Title: Homo sapiens TPD52L1, Tumor protein D53 (entries 1 to 199 of 399)

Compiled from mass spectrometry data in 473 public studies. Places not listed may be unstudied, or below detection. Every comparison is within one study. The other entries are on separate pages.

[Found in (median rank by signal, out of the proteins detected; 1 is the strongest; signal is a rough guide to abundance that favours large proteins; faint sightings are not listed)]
- MDA-MB-415 cells — rank 150 of 4000 (1 study)
- HCC1937 cells — rank 350 of 4100 (1 study)
- articular chondrocytes — rank 550 of 7200 (1 study)
- buccal epithelial cells — rank 230 of 440 (1 study)
- MCF-7 cells — rank 780 of 4600 (32 studies, middle half 630 to 1200)
- skin organoid epidermis — rank 990 of 7100 (1 study)
- iPSC-derived retinal pigment epithelium — rank 1100 of 7600 (1 study)
- esophageal epithelium — rank 710 of 2500 (1 study)
- epidermis of skin equivalent — rank 870 of 3700 (1 study)
- SK-OV-3 cells — rank 910 of 3900 (5 studies, 550 to 1300)
- BT-20 cells — rank 1200 of 6000 (2 studies, 200 to 2100)
- cartilage chondrocytes — rank 850 of 3100 (1 study)
- T47D cells — rank 1000 of 4300 (8 studies, middle half 930 to 1900)
- HEK293 Flp-In cells — rank 1400 of 8400 (1 study)
- SKOV3-IP1 cells — rank 1300 of 6300 (1 study)
- KURAMOCHI cells — rank 1200 of 5100 (1 study)
- SK-BR-3 cells — rank 1200 of 5600 (3 studies, 420 to 2400)
- motor cortex — rank 930 of 3000 (1 study)
- adrenal gland — rank 1300 of 6300 (3 studies, 1000 to 1600)
- esophagus — rank 1000 of 3400 (3 studies, 500 to 1800)
- substantia nigra — rank 1300 of 5000 (2 studies, 890 to 1700)
- synovial fibroblasts — rank 1200 of 4100 (2 studies, 910 to 1400)
- dermal fibroblasts — rank 1400 of 5700 (3 studies, 1100 to 2000)
- SW48 cells — rank 1100 of 3400 (1 study)
- melanoma cells — rank 1700 of 7400 (1 study)
- MDA-MB-468 cells — rank 1500 of 5600 (5 studies, 890 to 2000)
- UMRC-2 cells — rank 1000 of 2400 (1 study)
- mammary epithelial and breast cancer cell lines — rank 1400 of 4300 (1 study)
- luminal progenitor cells — rank 1600 of 5800 (1 study)
- brain — rank 1600 of 5500 (2 studies, 430 to 2800)
- anterior lens capsule — rank 1600 of 5500 (1 study)
- tear fluid — rank 1200 of 3000 (3 studies, 1200 to 1600)
- glioblastoma primary cells — rank 1200 of 3200 (1 study)
- colon cancer cells — rank 1700 of 6100 (1 study)
- MCF7 and T47D cells — rank 1900 of 7400 (1 study)
- skeletal muscle — rank 1500 of 4200 (5 studies, 140 to 2800)
- Caki-2 cells — rank 1300 of 3300 (1 study)
- MEG-01 cells — rank 2000 of 7400 (1 study)
- HCT-15 cells — rank 1800 of 5900 (2 studies, 1300 to 2300)
- LS180 cells — rank 2500 of 11000 (1 study)
- JSQ-3 cells — rank 1300 of 3300 (1 study)
- Expi293F cells — rank 1400 of 3400 (1 study)
- ARPE-19 cells — rank 2000 of 6600 (2 studies, 1800 to 2100)
- brainstem — rank 1500 of 4000 (1 study)
- perirhinal cortex — rank 1700 of 4900 (1 study)
- KGN cells — rank 1600 of 4200 (2 studies, 1600 to 1700)
- SW1463 cells — rank 2300 of 8600 (1 study)
- GP2d cells — rank 2100 of 6700 (1 study)
- bone marrow stromal cells — rank 1000 of 1600 (1 study)
- IGROV1 cells — rank 1900 of 5200 (1 study)
- prostate cancer organoids — rank 2200 of 7100 (1 study)
- pancreas — rank 2100 of 6200 (3 studies, 1800 to 2500)
- K562 cells — rank 2200 of 6900 (16 studies, middle half 1700 to 3300)
- RERF-LC-KJ cells — rank 1500 of 3300 (1 study)
- A375 cells — rank 2200 of 6800 (7 studies, 1200 to 5500)
- A431 cells — rank 2200 of 6200 (4 studies, 1500 to 5300)
- ovarian tumor — rank 2400 of 7300 (3 studies, 1800 to 4000)
- MOLM-13 cells — rank 1700 of 3800 (1 study)
- 22Rv1 cells — rank 2100 of 6000 (5 studies, 1300 to 4100)
- SCC61 cells — rank 1600 of 3300 (1 study)
- trophoblast stem cells — rank 2000 of 5200 (2 studies, 1900 to 2200)
- OVCAR-3 cells — rank 2200 of 6000 (2 studies, 1400 to 2900)
- exocrine pancreas — rank 2100 of 5800 (2 studies, 1900 to 2400)
- BT-474 cells — rank 2200 of 5800 (4 studies, 1700 to 3100)
- hepatocytes — rank 1800 of 4100 (5 studies, 1500 to 2800)
- OVSAHO cells — rank 2000 of 5000 (1 study)
- NCI-H2030 cells — rank 2300 of 6200 (1 study)
- NCI-H1975 cells — rank 2500 of 7900 (1 study)
- hippocampal graft (Homo sapiens with Mus musculus) — rank 2500 of 7600 (1 study)
- MCF10A cells — rank 2200 of 6000 (8 studies, middle half 1600 to 2800)
- HaCaT cells — rank 2400 of 7100 (4 studies, 1300 to 4000)
- uterine fluid — rank 1400 of 2400 (1 study)
- organotypic epidermis — rank 2400 of 6700 (1 study)
- HGEK-16 gingival keratinocytes — rank 1600 of 3100 (1 study)
- HGEK-16 gingival keratinocytes (Homo sapiens with Aggregatibacter aphrophilus with Aggregatibacter actinomycetemcomitans) — rank 1700 of 3300 (1 study)
- N/TERT keratinocytes — rank 2000 of 4700 (1 study)
- prostate cancer cells — rank 2900 of 9600 (1 study)
- mitral valve — rank 1600 of 3000 (1 study)
- BeWo b30 cells — rank 1900 of 4000 (1 study)
- prostate tumor orthograft (Homo sapiens with Mus musculus) — rank 1600 of 3000 (1 study)
- coronary artery smooth muscle cells — rank 1800 of 3600 (2 studies, 1500 to 2000)
- colon organoids — rank 2100 of 4800 (2 studies, 1300 to 2800)
- NCI-H292 cells — rank 2300 of 6000 (1 study)
- cerebral organoids — rank 2500 of 6900 (2 studies, 2300 to 2700)
- white matter — rank 2200 of 5200 (2 studies, 2000 to 2300)
- Flp-In 293 cells — rank 2600 of 7700 (1 study)
- JHOC-5 cells — rank 2500 of 6900 (2 studies, 2400 to 2700)
- HGEK-16 gingival keratinocytes (Homo sapiens with Aggregatibacter aphrophilus) — rank 1800 of 3300 (1 study)
- RMG-1 cells — rank 1600 of 2500 (1 study)
- Caco-2 cells (Homo sapiens with Severe acute respiratory syndrome coronavirus 2) — rank 2200 of 5200 (3 studies, 2200 to 3400)
- LNCaP cells — rank 2400 of 6300 (5 studies, 1000 to 2800)
- CaOV3 cells — rank 2200 of 5000 (1 study)
- SQ20B cells — rank 1800 of 3200 (1 study)
- keratinocytes — rank 2000 of 4000 (5 studies, 1800 to 3300)
- iris — rank 1700 of 2800 (1 study)
- head and neck squamous cell carcinoma tumor — rank 3100 of 9200 (1 study)
- ovarian carcinoma — rank 2100 of 4400 (1 study)
- mammary xenograft tumor (Homo sapiens with Mus musculus) — rank 2900 of 8100 (1 study)
- HT-29 cells — rank 2900 of 8300 (4 studies, 2500 to 4000)
- retinal pigment epithelium — rank 2700 of 7100 (1 study)
- HGEK-16 gingival keratinocytes (Homo sapiens with Aggregatibacter actinomycetemcomitans) — rank 1900 of 3300 (1 study)
- bone marrow mesenchymal stromal cells — rank 2200 of 4800 (2 studies, 2100 to 2400)
- H441 cells — rank 2900 of 7700 (2 studies, 2700 to 3000)
- A549 cells — rank 2600 of 6400 (18 studies, middle half 1700 to 3400)
- iPSC-derived midbrain progenitor cells — rank 2700 of 6700 (1 study)
- BxPC-3 cells — rank 1900 of 3400 (2 studies)
- tumor interstitial fluid — rank 1600 of 2200 (1 study)
- KM12C cells — rank 2700 of 6800 (1 study)
- Panc 10.05 cells — rank 2500 of 5500 (1 study)
- A431/CCKBR cells — rank 2000 of 3500 (1 study)
- osteosarcoma cells — rank 2800 of 7100 (1 study)
- urothelial tumoroids — rank 2100 of 3800 (1 study)
- stratum corneum — rank 2000 of 3500 (1 study)
- intestinal epithelial cell monolayers — rank 2500 of 5500 (1 study)
- aortic valve — rank 2100 of 3800 (1 study)
- EBC-1 cells — rank 2400 of 5000 (2 studies, 1700 to 3100)
- prefrontal cortex — rank 3200 of 8500 (1 study)
- A549 cells (Homo sapiens with Influenza A virus) — rank 2600 of 5600 (3 studies, 1900 to 3600)
- SW620 cells — rank 2800 of 6700 (4 studies, 2100 to 3800)
- soleus muscle — rank 2400 of 4700 (2 studies, 1900 to 2900)
- synovial membrane — rank 3000 of 7000 (1 study)
- ACHN cells — rank 2100 of 3400 (1 study)
- pancreatic stroma — rank 2600 of 5300 (1 study)
- breast tumor — rank 2400 of 4500 (4 studies, 1900 to 3900)
- DLD-1 cells — rank 2500 of 4600 (7 studies, 1500 to 3200)
- colorectal tumor — rank 3200 of 8000 (2 studies, 2600 to 3900)
- cultured breast cell line — rank 3000 of 6900 (1 study)
- low-grade serous ovarian carcinoma cell lines — rank 2700 of 5500 (1 study)
- bronchial epithelial cells (Homo sapiens with Severe acute respiratory syndrome coronavirus 2) — rank 2700 of 5400 (1 study)
- KM12SM cells — rank 3000 of 6700 (1 study)
- DAOY cells — rank 3100 of 7000 (1 study)
- olfactory bulb — rank 2000 of 3000 (2 studies, 1900 to 2200)
- bronchial epithelial cells (Homo sapiens with Severe acute respiratory syndrome-related coronavirus) — rank 2700 of 5400 (1 study)
- HCT116 cells — rank 2900 of 6100 (20 studies, middle half 2500 to 3500)
- CA1 region of hippocampus — rank 2700 of 5300 (1 study)
- temporal cortex — rank 2600 of 4800 (2 studies, 2000 to 3300)
- muscle-tendon tissue — rank 2100 of 3000 (1 study)
- colorectal cancer organoids — rank 3000 of 6300 (2 studies, 2400 to 3700)
- NCI-H1568 cells — rank 3200 of 7200 (1 study)
- liver — rank 2800 of 5300 (7 studies, 940 to 4200)
- HEK293 cells — rank 3200 of 7100 (26 studies, middle half 2200 to 4200)
- stem cell-derived cardiomyocyte aggregates — rank 2400 of 4000 (1 study)
- NIH:OVCAR-3 cells — rank 2700 of 4900 (1 study)
- hepatic stellate cells — rank 3100 of 6400 (1 study)
- EGI-1 cells — rank 2900 of 5800 (1 study)
- transplanted colon organoids — rank 3200 of 6700 (1 study)
- Caco-2 cells — rank 3200 of 6800 (3 studies, 2500 to 3300)
- SW480 cells — rank 3400 of 7400 (6 studies, 1600 to 4300)
- dental pulp stem cells — rank 2600 of 4400 (1 study)
- primary hepatocytes — rank 2900 of 5400 (2 studies, 2700 to 3100)
- Merkel cell carcinoma xenograft tumor (Homo sapiens with Mus musculus) — rank 4100 of 11000 (1 study)
- Calu-3 cells (Homo sapiens with Severe acute respiratory syndrome coronavirus 2) — rank 3400 of 7400 (4 studies, 2000 to 4100)
- H4 neuroglioma cells — rank 2300 of 3500 (1 study)
- cancer cell lines — rank 3200 of 6600 (1 study)
- A549-ACE2 cells — rank 3100 of 6000 (2 studies, 2700 to 3400)
- interventricular septum — rank 2900 of 5400 (1 study)
- SNU-387 cells — rank 3200 of 6300 (2 studies, 3100 to 3300)
- urothelial tumor cells — rank 2500 of 3700 (1 study)
- Calu-3 cells — rank 3500 of 7400 (2 studies, 3000 to 3900)
- A549-ACE2 cells (Homo sapiens with Severe acute respiratory syndrome coronavirus 2) — rank 3100 of 6000 (2 studies, 3000 to 3300)
- SK-MEL-28 cells — rank 4200 of 11000 (1 study)
- kidney — rank 3000 of 5400 (2 studies)
- A-498 cells — rank 3500 of 7400 (1 study)
- exocrine pancreas parenchyma — rank 3100 of 5900 (1 study)
- OECM-1 cells — rank 3400 of 6700 (1 study)
- A549-hACE2 cells — rank 3400 of 6700 (1 study)
- KM12 cells — rank 3000 of 5500 (2 studies, 2400 to 3700)
- OVCAR-8 cells — rank 3200 of 6000 (1 study)
- hippocampus — rank 2700 of 4200 (3 studies, 1800 to 3100)
- lung — rank 3900 of 8800 (3 studies, 1700 to 5600)
- dentate gyrus — rank 2900 of 4900 (1 study)
- left atrium — rank 3000 of 5300 (1 study)
- HEK293T cells — rank 3300 of 6200 (21 studies, middle half 2100 to 3600)
- stem cell-derived islets — rank 2900 of 4700 (1 study)
- HPAF-II cells — rank 2900 of 4900 (1 study)
- sperm — rank 3400 of 6800 (2 studies, 2600 to 4300)
- left ventricle — rank 3100 of 5600 (4 studies, 3000 to 3400)
- fibroblasts (Homo sapiens with human cytomegalovirus) — rank 3400 of 6600 (1 study)
- endometrium — rank 2600 of 4000 (1 study)
- MDA-MB-231 cells — rank 3500 of 7000 (5 studies, 2100 to 5800)
- tumor — rank 3300 of 6200 (1 study)
- jejunal enteroids — rank 3500 of 6700 (1 study)
- bronchial epithelial cells — rank 2900 of 4600 (2 studies, 2600 to 3200)
- jejunal mucosa — rank 3400 of 6400 (1 study)
- A549 cells (Homo sapiens with Severe acute respiratory syndrome coronavirus 2) — rank 2900 of 4500 (3 studies, 2000 to 3300)
- Huh7 cells — rank 3600 of 7300 (4 studies, 2000 to 7400)
- kidney tubulointerstitium — rank 3600 of 6800 (1 study)
- cerebral cortex — rank 3200 of 5500 (4 studies, 2300 to 3800)
- MIA PaCa-2 cells — rank 4000 of 8600 (1 study)
- entorhinal cortex — rank 3000 of 4800 (1 study)
- skin — rank 3000 of 4800 (1 study)
- HK-2 cells (Homo sapiens with Severe acute respiratory syndrome coronavirus 2) — rank 2900 of 4300 (1 study)
- iPSC-derived cortical neurons — rank 3000 of 4600 (1 study)
- urinary bladder — rank 3000 of 4600 (1 study)
- A549-hACE2 cells (Homo sapiens with Severe acute respiratory syndrome coronavirus 2) — rank 3600 of 6700 (1 study)
- craniopharyngioma — rank 3200 of 5300 (1 study)
- HEK293T cells (Homo sapiens with Severe acute respiratory syndrome coronavirus 2) — rank 3200 of 5200 (1 study)
- SH-SY5Y cells — rank 3900 of 7700 (2 studies, 2200 to 5600)
- renal proximal tubular epithelial cells — rank 3900 of 7500 (1 study)